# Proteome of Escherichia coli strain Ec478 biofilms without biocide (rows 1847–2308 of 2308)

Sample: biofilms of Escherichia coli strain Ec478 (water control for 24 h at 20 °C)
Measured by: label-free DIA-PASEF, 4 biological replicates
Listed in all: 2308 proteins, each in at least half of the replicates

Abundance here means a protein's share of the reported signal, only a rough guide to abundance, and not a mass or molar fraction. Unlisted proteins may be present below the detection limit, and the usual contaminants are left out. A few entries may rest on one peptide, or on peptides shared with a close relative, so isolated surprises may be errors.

Gene	Description	Share (ppm)
menE	2-succinylbenzoate--CoA ligase	24
guaD	Guanine deaminase	24
pqiC	Intermembrane transport lipoprotein PqiC	24
yoaE	UPF0053 inner membrane protein YoaE	24
fhlA	Formate hydrogenlyase transcriptional activator FhlA	24
araA	L-arabinose isomerase	24
csdE	Sulfur acceptor protein CsdE	24
folB	Dihydroneopterin aldolase	24
malI	Maltose regulon regulatory protein MalI	24
dnaG	DNA primase	24
nsrR	HTH-type transcriptional repressor NsrR	24
flgE	Flagellar hook protein FlgE	24
ybbJ	Inner membrane protein YbbJ	24
narP	Nitrate/nitrite response regulator protein NarP	24
kdpE	KDP operon transcriptional regulatory protein KdpE	24
ydiH	Uncharacterized protein YdiH	24
hspQ	Heat shock protein HspQ	24
cdsA	Phosphatidate cytidylyltransferase	23
yjcO	Sel1-repeat-containing protein YjcO	23
trmD	tRNA (guanine-N(1)-)-methyltransferase	23
tapT	tRNA-uridine aminocarboxypropyltransferase	23
mgtA	Magnesium-transporting ATPase, P-type 1	23
tolA	Tol-Pal system protein TolA	23
yneJ	Uncharacterized HTH-type transcriptional regulator YneJ	23
ycgR	Flagellar brake protein YcgR	23
rtcB	RNA-splicing ligase RtcB	23
yliI	Aldose sugar dehydrogenase YliI	23
hcr	NADH oxidoreductase HCR	23
yraR	Putative NAD(P)-binding protein YraR	23
kup	Low affinity potassium transport system protein Kup	23
dtd	D-aminoacyl-tRNA deacylase	23
ydiY	Uncharacterized protein YdiY	23
gnsA	Protein GnsA	23
moaC	Cyclic pyranopterin monophosphate synthase	23
ygfF	Uncharacterized oxidoreductase YgfF	23
bioB	Biotin synthase	23
nfo	Endonuclease 4	23
bioA	Adenosylmethionine-8-amino-7-oxononanoate aminotransferase	23
ygeA	Broad specificity amino-acid racemase YgeA	22
ygaC	Uncharacterized protein YgaC	22
yieE	Uncharacterized protein YieE	22
yeiW	UPF0153 protein YeiW	22
yigZ	IMPACT family member YigZ	22
recF	DNA replication and repair protein RecF	22
rluE	Ribosomal large subunit pseudouridine synthase E	22
edd	Phosphogluconate dehydratase	22
dmlR	HTH-type transcriptional regulator DmlR	22
ynfF	Probable dimethyl sulfoxide reductase chain YnfF	22
ugpC	sn-glycerol-3-phosphate import ATP-binding protein UgpC	22
yedD	Uncharacterized lipoprotein YedD	22
fetB	Probable iron export permease protein FetB	22
flgM	Negative regulator of flagellin synthesis	22
mnmC	tRNA 5-methylaminomethyl-2-thiouridine biosynthesis bifunctional protein MnmC	22
pgsA	CDP-diacylglycerol--glycerol-3-phosphate 3-phosphatidyltransferase	22
ybbP	Uncharacterized ABC transporter permease YbbP	21
mdtA	Multidrug resistance protein MdtA	21
glcF	Glycolate oxidase iron-sulfur subunit	21
phoA	Alkaline phosphatase	21
decR	DNA-binding transcriptional activator DecR	21
lptC	Lipopolysaccharide export system protein LptC	21
yhbP	UPF0306 protein YhbP	21
cedA	Cell division activator CedA	21
rep	ATP-dependent DNA helicase Rep	21
ybeM	Putative protein YbeM	21
pspE	Thiosulfate sulfurtransferase PspE	21
ybiW	Probable dehydratase YbiW	21
yjiL	Uncharacterized protein YjiL	21
emtA	Endo-type membrane-bound lytic murein transglycosylase A	21
gcl	Glyoxylate carboligase	21
nanM	N-acetylneuraminate epimerase	20
ychJ	UPF0225 protein YchJ	20
wecF	TDP-N-acetylfucosamine:lipid II N-acetylfucosaminyltransferase	20
dpiA	Transcriptional regulatory protein DpiA	20
acpT	4'-phosphopantetheinyl transferase AcpT	20
ybiA	N-glycosidase YbiA	20
yafS	Uncharacterized protein YafS	20
yfgJ	Uncharacterized protein YfgJ	20
yfhG	Uncharacterized protein YfhG	20
ushA	Protein UshA	20
znuC	Zinc import ATP-binding protein ZnuC	20
yhfZ	Uncharacterized protein YhfZ	20
cbl	HTH-type transcriptional regulator cbl	20
ttdR	HTH-type transcriptional activator TtdR	20
xdhC	Putative xanthine dehydrogenase iron-sulfur-binding subunit XdhC	20
abgB	p-aminobenzoyl-glutamate hydrolase subunit B	19
pabB	Aminodeoxychorismate synthase component 1	19
yghB	Inner membrane protein YghB	19
ygfX	Inner membrane protein YgfX	19
treF	Cytoplasmic trehalase	19
kefG	Glutathione-regulated potassium-efflux system ancillary protein KefG	19
lysA	Diaminopimelate decarboxylase	19
bsmA	Lipoprotein BsmA	19
nrdG	Anaerobic ribonucleoside-triphosphate reductase-activating protein	19
tilS	tRNA(Ile)-lysidine synthase	19
csrD	RNase E specificity factor CsrD	19
nudL	Uncharacterized Nudix hydrolase NudL	19
yjjV	Uncharacterized metal-dependent hydrolase YjjV	19
yphA	Inner membrane protein YphA	19
ymjC	Protein YmjC	19
recC	RecBCD enzyme subunit RecC	19
cobT	Nicotinate-nucleotide--dimethylbenzimidazole phosphoribosyltransferase	19
lipB	Octanoyltransferase	19
lpxK	Tetraacyldisaccharide 4'-kinase	19
ypdB	Transcriptional regulatory protein YpdB	19
paaZ	Bifunctional protein PaaZ	19
dacD	D-alanyl-D-alanine carboxypeptidase DacD	19
speF	Inducible ornithine decarboxylase	19
dsdA	D-serine dehydratase	19
paaX	Transcriptional repressor PaaX	19
uxuR	Uxu operon transcriptional regulator	19
frlR	Probable fructoselysine utilization operon transcriptional repressor	19
flgK	Flagellar hook-associated protein 1	19
amiB	N-acetylmuramoyl-L-alanine amidase AmiB	19
yebE	Inner membrane protein YebE	19
lysC	Lysine-sensitive aspartokinase 3	18
ygjR	Uncharacterized oxidoreductase YgjR	18
yjhH	Probable 2-dehydro-3-deoxy-D-pentonate aldolase YjhH	18
sufD	Iron-sulfur cluster assembly protein SufD	18
thrB	Homoserine kinase	18
lpxB	Lipid-A-disaccharide synthase	18
kptA	RNA 2'-phosphotransferase	18
glpE	Thiosulfate sulfurtransferase GlpE	18
yhjD	Inner membrane protein YhjD	18
slmA	Nucleoid occlusion factor SlmA	18
yefM	Antitoxin YefM	18
dgcZ	Diguanylate cyclase DgcZ	18
feoB	Fe(2+) transporter FeoB	18
priA	Replication restart protein PriA	18
yjhI	Uncharacterized HTH-type transcriptional regulator YjhI	18
ygeR	Uncharacterized lipoprotein YgeR	17
wecA	Undecaprenyl-phosphate alpha-N-acetylglucosaminyl 1-phosphate transferase	17
puuB	Gamma-glutamylputrescine oxidoreductase	17
puuA	Gamma-glutamylputrescine synthetase PuuA	17
ompT	Protease 7	17
gsiA	Glutathione import ATP-binding protein GsiA	17
yggU	UPF0235 protein YggU	17
alkB	Alpha-ketoglutarate-dependent dioxygenase AlkB	17
xerD	Tyrosine recombinase XerD	17
bioF	8-amino-7-oxononanoate synthase	17
punR	HTH-type transcriptional regulator PunR	17
yojI	ABC transporter ATP-binding/permease protein YojI	17
rnhB	Ribonuclease HII	17
paoC	Aldehyde oxidoreductase molybdenum-binding subunit PaoC	17
oppC	Oligopeptide transport system permease protein OppC	17
rpoH	RNA polymerase sigma factor RpoH	17
ybdG	Mechanosensing system component YbdG	17
talA	Transaldolase A	17
elyC	Envelope biogenesis factor ElyC	17
lpxL	Lipid A biosynthesis lauroyltransferase	17
ydcR	Uncharacterized HTH-type transcriptional regulator YdcR	16
hrpB	ATP-dependent RNA helicase HrpB	16
sad	Succinate semialdehyde dehydrogenase [NAD(P)+] Sad	16
glpG	Rhomboid protease GlpG	16
ybjT	Putative NAD(P)-binding protein YbjT	16
mutH	DNA mismatch repair protein MutH	16
amtB	Ammonium transporter AmtB	16
yegV	Uncharacterized sugar kinase YegV	16
yhdZ	Uncharacterized amino-acid ABC transporter ATP-binding protein YhdZ	16
ygfA	5-formyltetrahydrofolate cyclo-ligase	16
treR	HTH-type transcriptional regulator TreR	16
dppB	Dipeptide transport system permease protein DppB	16
dcuR	Transcriptional regulatory protein DcuR	16
cheY	Chemotaxis protein CheY	16
glxR	2-hydroxy-3-oxopropionate reductase	16
opgE	Phosphoethanolamine transferase OpgE	16
cdaR	Carbohydrate diacid regulator	15
recJ	Single-stranded-DNA-specific exonuclease RecJ	15
pgrR	HTH-type transcriptional regulator PgrR	15
mdlA	Multidrug resistance-like ATP-binding protein MdlA	15
ltnD	L-threonate dehydrogenase	15
hxpA	Hexitol phosphatase A	15
phoR	Phosphate regulon sensor protein PhoR	15
ygcE	Uncharacterized sugar kinase YgcE	15
dnaT	Replication restart protein DnaT	15
hypF	Carbamoyltransferase HypF	15
pbpG	D-alanyl-D-alanine endopeptidase	15
ygbI	Uncharacterized HTH-type transcriptional regulator YgbI	15
plsX	Phosphate acyltransferase	15
ade	Adenine deaminase	15
iap	Alkaline phosphatase isozyme conversion protein	15
ybaT	Inner membrane transport protein YbaT	15
bcsZ	Endoglucanase	15
yiaU	Uncharacterized HTH-type transcriptional regulator YiaU	15
mepK	Peptidoglycan L,D-endopeptidase MepK	15
uppP	Undecaprenyl-diphosphatase	15
hha	Hemolysin expression-modulating protein Hha	15
fliG	Flagellar motor switch protein FliG	15
lhgD	L-2-hydroxyglutarate dehydrogenase	15
nemR	HTH-type transcriptional repressor NemR	15
ruvC	Crossover junction endodeoxyribonuclease RuvC	15
ybjN	Uncharacterized protein YbjN	15
dkgB	Methylglyoxal reductase DkgB	15
mqo	Malate:quinone oxidoreductase	15
yfhL	Ferredoxin YfhL	15
cyaA	Adenylate cyclase	15
thiQ	Thiamine import ATP-binding protein ThiQ	14
uspA	Universal stress protein A	14
cvrA	K(+)/H(+) antiporter NhaP2	14
sbcC	Nuclease SbcCD subunit C	14
zinT	Metal-binding protein ZinT	14
glrK	Sensor histidine kinase GlrK	14
kefC	Glutathione-regulated potassium-efflux system protein KefC	14
sfsA	Sugar fermentation stimulation protein A	14
modC	Molybdenum import ATP-binding protein ModC	14
puuC	NADP/NAD-dependent aldehyde dehydrogenase PuuC	14
smg	Protein Smg	14
asnC	Regulatory protein AsnC	14
fes	Iron(III) enterobactin esterase	14
mrdB	Peptidoglycan glycosyltransferase MrdB	14
yehD	Uncharacterized fimbrial-like protein YehD	14
hybE	Hydrogenase-2 operon protein HybE	14
gatZ	D-tagatose-1,6-bisphosphate aldolase subunit GatZ	14
pdeC	Probable cyclic di-GMP phosphodiesterase PdeC	14
yqeF	Probable acetyl-CoA acetyltransferase	14
fepC	Ferric enterobactin transport ATP-binding protein FepC	14
fhuE	Hydroxamate siderophore receptor FhuE	14
nrfA	Cytochrome c-552	14
grxA	Glutaredoxin 1	13
radD	Putative DNA repair helicase RadD	13
fucU	L-fucose mutarotase	13
ydbL	Probable chaperone-like protein YdbL	13
satP	Succinate-acetate/proton symporter SatP	13
xylA	Xylose isomerase	13
dmsD	Tat proofreading chaperone DmsD	13
rsxC	Ion-translocating oxidoreductase complex subunit C	13
hiuH	5-hydroxyisourate hydrolase	13
kefF	Glutathione-regulated potassium-efflux system ancillary protein KefF	13
ydcF	Protein YdcF	13
kduI	4-deoxy-L-threo-5-hexosulose-uronate ketol-isomerase	13
ubiX	Flavin prenyltransferase UbiX	13
rlhA	23S rRNA 5-hydroxycytidine C2501 synthase	13
ampE	Protein AmpE	13
mhpR	DNA-binding transcriptional activator MhpR	13
plaP	Low-affinity putrescine importer PlaP	13
yeeA	Inner membrane protein YeeA	12
clsC	Cardiolipin synthase C	12
dgcP	Diguanylate cyclase DgcP	12
bioH	Pimeloyl-[acyl-carrier protein] methyl ester esterase	12
kduD	2-dehydro-3-deoxy-D-gluconate 5-dehydrogenase	12
lysP	Lysine-specific permease LysP	12
exuT	Hexuronate transporter	12
ybeH	Putative protein YbeH	12
fucR	L-fucose operon activator	12
ycaK	Uncharacterized NAD(P)H oxidoreductase YcaK	12
hdfR	HTH-type transcriptional regulator HdfR	12
sbcD	Nuclease SbcCD subunit D	12
xdhB	Putative xanthine dehydrogenase FAD-binding subunit XdhB	12
citT	Citrate/succinate antiporter	12
yicH	AsmA family protein YicH	12
betB	Betaine aldehyde dehydrogenase	12
ccmE	Cytochrome c-type biogenesis protein CcmE	12
nuoM	NADH-quinone oxidoreductase subunit M	12
xseB	Exodeoxyribonuclease 7 small subunit	11
nhaB	Na(+)/H(+) antiporter NhaB	11
entE	Enterobactin synthase component E	11
creA	Protein CreA	11
ftsB	Cell division protein FtsB	11
ubiV	Ubiquinone biosynthesis protein UbiV	11
chbF	6-phospho-beta-glucosidase	11
mdtK	Multidrug resistance protein MdtK	11
pdhR	Pyruvate dehydrogenase complex repressor	11
hyaC	Probable Ni/Fe-hydrogenase 1 B-type cytochrome subunit	11
mtgA	Biosynthetic peptidoglycan transglycosylase	11
lsrK	Autoinducer-2 kinase	11
yfeC	Uncharacterized protein YfeC	11
uspD	Universal stress protein D	11
sapB	Putrescine export system permease protein SapB	11
xylR	Xylose operon regulatory protein	11
rstB	Sensor protein RstB	11
tusB	Protein TusB	11
priC	Replication restart protein PriC	11
yiaJ	DNA-binding transcriptional repressor YiaJ	11
dinG	ATP-dependent DNA helicase DinG	11
ybaL	Putative cation/proton antiporter YbaL	10
otnK	3-oxo-tetronate kinase	10
malT	HTH-type transcriptional regulator MalT	10
dcuB	Anaerobic C4-dicarboxylate transporter DcuB	10
yedJ	Uncharacterized protein YedJ	10
waaC	Lipopolysaccharide heptosyltransferase 1	10
tdcC	Threonine/serine transporter TdcC	10
topB	DNA topoisomerase 3	9.9
nadA	Quinolinate synthase	9.9
fdhD	Sulfur carrier protein FdhD	9.9
arfB	Peptidyl-tRNA hydrolase ArfB	9.9
holB	DNA polymerase III subunit delta'	9.8
dinI	DNA damage-inducible protein I	9.8
dcuS	Sensor histidine kinase DcuS	9.7
nei	Endonuclease 8	9.7
ybiO	Moderate conductance mechanosensitive channel YbiO	9.7
btuD	Vitamin B12 import ATP-binding protein BtuD	9.7
rclR	RCS-specific HTH-type transcriptional activator RclR	9.6
yqaB	Fructose-1-phosphate phosphatase YqaB	9.6
mdlB	Multidrug resistance-like ATP-binding protein MdlB	9.6
yccF	Inner membrane protein YccF	9.6
menF	Isochorismate synthase MenF	9.4
maa	Maltose O-acetyltransferase	9.4
yejG	Uncharacterized protein YejG	9.2
ytfR	Galactofuranose transporter ATP-binding protein YtfR	9.2
murJ	Lipid II flippase MurJ	9.1
thpR	RNA 2',3'-cyclic phosphodiesterase	9.1
perM	Putative permease PerM	9.1
rbsD	D-ribose pyranase	9.1
tsr	Methyl-accepting chemotaxis protein I	9.1
yddH	Uncharacterized protein YddH	9
macB	Macrolide export ATP-binding/permease protein MacB	9
ftnB	Bacterial non-heme ferritin-like protein	9
yqeA	Carbamate kinase-like protein YqeA	9
scpB	Methylmalonyl-CoA decarboxylase	9
narV	Respiratory nitrate reductase 2 gamma chain	8.9
rhaM	L-rhamnose mutarotase	8.9
amiC	N-acetylmuramoyl-L-alanine amidase AmiC	8.9
plsY	Probable glycerol-3-phosphate acyltransferase	8.9
xseA	Exodeoxyribonuclease 7 large subunit	8.7
inaA	Protein InaA	8.7
mntS	Small protein MntS	8.6
caiT	L-carnitine/gamma-butyrobetaine antiporter	8.6
yeiS	Uncharacterized protein YeiS	8.5
yqeB	Uncharacterized protein YqeB	8.5
rnk	Regulator of nucleoside diphosphate kinase	8.5
nuoL	NADH-quinone oxidoreductase subunit L	8.5
ybhF	Probable multidrug ABC transporter ATP-binding protein YbhF	8.4
priB	Replication restart protein PriB	8.4
dpiB	Sensor histidine kinase DpiB	8.3
yniB	Uncharacterized protein YniB	8.3
fdnG	Formate dehydrogenase, nitrate-inducible, major subunit	8.2
hycD	Formate hydrogenlyase subunit 4	8.2
rfaH	Transcription antitermination protein RfaH	8.1
yhfK	Uncharacterized protein YhfK	8.1
fucI	L-fucose isomerase	8
mltC	Membrane-bound lytic murein transglycosylase C	8
entA	2,3-dihydro-2,3-dihydroxybenzoate dehydrogenase	8
livF	High-affinity branched-chain amino acid transport ATP-binding protein LivF	7.9
yehR	Uncharacterized lipoprotein YehR	7.9
yfgG	Protein YfgG	7.7
yhhT	Putative transport protein YhhT	7.7
feoA	Fe(2+) transport protein A	7.6
ycfS	Probable L,D-transpeptidase YcfS	7.6
lhr	Lhr helicase/uracil glycosylase	7.6
yjbQ	UPF0047 protein YjbQ	7.5
ydfK	Cold shock protein YdfK	7.4
paoA	Aldehyde oxidoreductase iron-sulfur-binding subunit PaoA	7.4
phnP	Phosphoribosyl 1,2-cyclic phosphate phosphodiesterase	7.4
fsr	Fosmidomycin resistance protein	7.3
ulaR	HTH-type transcriptional regulator UlaR	7.2
gfcD	Uncharacterized lipoprotein GfcD	7.2
livG	High-affinity branched-chain amino acid transport ATP-binding protein LivG	7.1
ydjZ	TVP38/TMEM64 family inner membrane protein YdjZ	7
ygiD	4,5-DOPA dioxygenase extradiol	7
rcdA	HTH-type transcriptional regulator RcdA	6.9
melR	Melibiose operon regulatory protein	6.8
yqhC	HTH-type transcriptional regulator YqhC	6.8
kdgK	2-dehydro-3-deoxygluconokinase	6.7
yqiA	Esterase YqiA	6.6
bdcA	Cyclic-di-GMP-binding biofilm dispersal mediator protein	6.5
zapC	Cell division protein ZapC	6.5
yrfG	GMP/IMP nucleotidase YrfG	6.4
allC	Allantoate amidohydrolase	6.4
yegD	Uncharacterized chaperone protein YegD	6.4
pdeG	Probable cyclic di-GMP phosphodiesterase PdeG	6.4
macA	Macrolide export protein MacA	6.3
mazE	Antitoxin MazE	6.3
yjcZ	Uncharacterized protein YjcZ	6.3
ccmH	Cytochrome c-type biogenesis protein CcmH	6.2
mscM	Miniconductance mechanosensitive channel MscM	6.2
hisM	Histidine/lysine/arginine/ornithine transport system permease protein HisM	6.2
fhuD	Iron(3+)-hydroxamate-binding protein FhuD	6.1
ygaZ	Inner membrane protein YgaZ	6.1
yegU	Uncharacterized protein YegU	6.1
yeiI	Uncharacterized sugar kinase YeiI	6.1
yqeG	Inner membrane transport protein YqeG	6
sapC	Putrescine export system permease protein SapC	5.9
nfrB	Bacteriophage adsorption protein B	5.9
bssR	Biofilm regulator BssR	5.6
panZ	PanD regulatory factor	5.6
rimK	Ribosomal protein bS6--L-glutamate ligase	5.6
baeS	Signal transduction histidine-protein kinase BaeS	5.4
ybcL	UPF0098 protein YbcL	5.3
evgS	Sensor protein EvgS	5.2
yfdC	Inner membrane protein YfdC	5.2
cpxP	Periplasmic protein CpxP	5.2
ydcV	Inner membrane ABC transporter permease protein YdcV	5.2
mhpC	2-hydroxy-6-oxononadienedioate/2-hydroxy-6-oxononatrienedioate hydrolase	5.2
thiD	Hydroxymethylpyrimidine/phosphomethylpyrimidine kinase	5.1
kdpD	Sensor protein KdpD	5.1
ygjP	UTP pyrophosphatase	5
potB	Spermidine/putrescine transport system permease protein PotB	5
entH	Proofreading thioesterase EntH	4.9
csiE	Stationary phase-inducible protein CsiE	4.9
lacZ	Beta-galactosidase	4.8
malS	Periplasmic alpha-amylase	4.8
yjiN	Uncharacterized protein YjiN	4.8
ubiU	Ubiquinone biosynthesis protein UbiU	4.7
garK	Glycerate 2-kinase	4.6
ybaE	Uncharacterized protein YbaE	4.6
ydbH	Probable phospholipid transport protein YdbH	4.4
mtlR	Mannitol operon repressor	4.4
caiD	Carnitinyl-CoA dehydratase	4.4
tsaE	tRNA threonylcarbamoyladenosine biosynthesis protein TsaE	4.2
cheB	Protein-glutamate methylesterase/protein-glutamine glutaminase	4.2
ampG	Anhydromuropeptide permease	4.1
ytfK	Uncharacterized protein YtfK	4.1
betI	HTH-type transcriptional regulator BetI	4
iraP	Anti-adapter protein IraP	4
cyaY	Iron-sulfur cluster assembly protein CyaY	3.9
tdcG	L-serine dehydratase TdcG	3.9
torZ	Trimethylamine-N-oxide reductase 2	3.9
cysC	Adenylyl-sulfate kinase	3.8
sdaC	Serine transporter SdaC	3.8
gcvH	Glycine cleavage system H protein	3.8
dusB	tRNA-dihydrouridine synthase B	3.8
flhE	Flagellar protein FlhE	3.7
ilvG	Acetolactate synthase isozyme 2 large subunit	3.7
ccp	Cytochrome c peroxidase Ccp	3.7
crfC	Clamp-binding protein CrfC	3.6
dmlA	D-malate dehydrogenase [decarboxylating]	3.6
ccmF	Cytochrome c-type biogenesis protein CcmF	3.4
melB	Melibiose permease	3.4
tdcD	Propionate kinase	3.3
caiB	L-carnitine CoA-transferase	3.2
coaE	Dephospho-CoA kinase	3.2
ftsL	Cell division protein FtsL	3.1
fliA	RNA polymerase sigma factor FliA	3.1
yqhG	Uncharacterized protein YqhG	3.1
ulaD	3-keto-L-gulonate-6-phosphate decarboxylase UlaD	3
yfjW	Uncharacterized protein YfjW	2.9
aer	Aerotaxis receptor	2.9
pliG	Inhibitor of g-type lysozyme	2.9
lplT	Lysophospholipid transporter LplT	2.8
tap	Methyl-accepting chemotaxis protein IV	2.8
prpR	Propionate catabolism operon regulatory protein	2.8
nrdE	Ribonucleoside-diphosphate reductase 2 subunit alpha	2.7
creB	Transcriptional regulatory protein CreB	2.7
artQ	Arginine ABC transporter permease protein ArtQ	2.7
pdeR	Cyclic di-GMP phosphodiesterase PdeR	2.6
cutA	Divalent-cation tolerance protein CutA	2.6
yqiB	Uncharacterized protein YqiB	2.6
ydeN	Uncharacterized sulfatase YdeN	2.5
hycC	Formate hydrogenlyase subunit 3	2.5
yabI	Inner membrane protein YabI	2.5
ycfJ	Uncharacterized protein YcfJ	2.5
rlmC	23S rRNA (uracil(747)-C(5))-methyltransferase RlmC	2.5
atpC	ATP synthase epsilon chain	2.4
gltS	Sodium/glutamate symporter	2.4
tauA	Taurine-binding periplasmic protein	2.3
narJ	Nitrate reductase molybdenum cofactor assembly chaperone NarJ	2.2
yhgE	Uncharacterized protein YhgE	2.2
ada	Bifunctional transcriptional activator/DNA repair enzyme Ada	2.1
pmrD	Signal transduction protein PmrD	2.1
sgrR	HTH-type transcriptional regulator SgrR	2
dsbD	Thiol:disulfide interchange protein DsbD	2
ynbE	Outer membrane lipoprotein YnbE	1.9
lapA	Lipopolysaccharide assembly protein A	1.9
acpH	Acyl carrier protein phosphodiesterase	1.8
kch	Voltage-gated potassium channel Kch	1.7
ybhR	Probable multidrug ABC transporter permease YbhR	1.7
ftsQ	Cell division protein FtsQ	1.7
menA	1,4-dihydroxy-2-naphthoate octaprenyltransferase	1.6
ypeB	Uncharacterized protein YpeB	1.6
yihD	Protein YihD	1.4
yciC	UPF0259 membrane protein YciC	1.2
fliK	Flagellar hook-length control protein	1
ynfM	Inner membrane transport protein YnfM	0.65